**TG 18:2_22:4_22:6**

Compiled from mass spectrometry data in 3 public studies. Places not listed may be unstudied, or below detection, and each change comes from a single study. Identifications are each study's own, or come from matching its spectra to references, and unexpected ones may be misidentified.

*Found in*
kidney (Mus musculus)  1 study
retina (Mus musculus)  1 study
liver (Mus musculus)  1 study
liver tumor (Mus musculus)  1 study